## PAB1 (Proteasome subunit alpha type-2-A), Arabidopsis thaliana

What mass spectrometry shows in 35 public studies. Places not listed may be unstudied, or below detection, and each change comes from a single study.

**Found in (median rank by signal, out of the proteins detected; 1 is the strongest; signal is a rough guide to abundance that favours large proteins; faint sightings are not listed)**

• seed | no. 380 of 4600 (2 studies, 240 to 520)
• leaf epidermis | no. 490 of 3700 (1 study)
• seedling | no. 730 of 5400 (8 studies, middle half 620 to 990)
• leaf epidermis (Arabidopsis thaliana with Fusarium graminearum) | no. 650 of 3600 (1 study)
• leaf | no. 660 of 3000 (7 studies, 390 to 2200)
• dry seed | no. 730 of 2800 (1 study)
• root | no. 1200 of 6200 (4 studies, 760 to 1300)
• shoot | no. 1300 of 4100 (2 studies, 1100 to 1600)
• mature pollen | no. 1500 of 3700 (1 study)
• seedling (Arabidopsis thaliana with Actinacidiphila cocklensis) | no. 1300 of 2400 (1 study)
• whole plant | no. 2500 of 7700 (2 studies, 540 to 4500)
• seedling (Arabidopsis thaliana with Actinacidiphila bryophytorum) | no. 1400 of 2400 (1 study)

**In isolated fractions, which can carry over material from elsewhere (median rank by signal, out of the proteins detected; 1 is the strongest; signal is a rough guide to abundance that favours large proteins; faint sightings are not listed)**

• seed, monosomes | no. 360 of 6300 (1 study)
• hypocotyl, cytosol | no. 340 of 2900 (1 study)
• leaf apoplast, apoplastic fluid | no. 310 of 1800 (1 study)
• leaf apoplast, apoplastic fluid (Arabidopsis thaliana with Albugo laibachii) | no. 350 of 2000 (1 study)
• leaf apoplast, apoplastic fluid (Arabidopsis thaliana with Albugo candida) | no. 430 of 2000 (1 study)
• seed, polysomes | no. 700 of 5300 (1 study)
• leaf, cell wall | no. 490 of 2300 (1 study)
• leaf, membranes | no. 440 of 1500 (1 study)
• cotyledon, soluble fraction | no. 490 of 1800 (1 study)

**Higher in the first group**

• apoplastic cell wall-associated proteins extracted with CaCl2 from rosettes of Arabidopsis thaliana accession Col-0; cold acclimation vs non-acclimated: 2.6× (n=4)
• seeds of Arabidopsis thaliana Col-0; 72 h vs 48 h after imbibition: 1.6× (n=3)
• seeds of Arabidopsis thaliana accession Cvi-0 vs seeds of Arabidopsis thaliana accession Col-0; Cvi-0 vs Col-0, imbibed seeds, monosomal fraction: 3.2× (n=3)
• seeds of Arabidopsis thaliana accession Cvi-0 vs seeds of Arabidopsis thaliana accession Col-0; Cvi-0 vs Col-0, imbibed seeds, polysomal fraction: 2.4× (n=3)

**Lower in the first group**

• whole seedlings of Arabidopsis thaliana Col-0 grown 3 days in the dark; 96 h white light vs 0 h (etiolated): 1.6× (n=3)

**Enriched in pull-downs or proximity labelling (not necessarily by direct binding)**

• affinity purifications from Arabidopsis thaliana seedlings; PAG1 pull-down vs untagged Col-0 control, both without ATP: 220× (n=3)
• affinity purifications from Arabidopsis thaliana seedlings; RPT4a pull-down vs untagged Col-0 control, both without ATP: 16× (n=3)
• affinity purifications from Arabidopsis thaliana seedlings; RPT4b pull-down vs untagged Col-0 control, both without ATP: 11× (n=3)
• affinity purifications from Arabidopsis thaliana seedlings; PAG1 pull-down vs untagged Col-0 control, both with ATP: 120× (n=3)
• affinity purifications from Arabidopsis thaliana seedlings; RPT4a pull-down vs untagged Col-0 control, both with ATP: 85× (n=3)
• anti-HA immunoprecipitates from Arabidopsis thaliana seedlings; 3HA-FBW2 pull-down vs Col-0 control: quantified only in FBW2 bait (n=4)
• anti-HA immunoprecipitates from Arabidopsis thaliana seedlings; 3HA-FBW2 pull-down in ago1-27 mutant vs Col-0 control: quantified only in FBW2 in ago1-27 (n=4)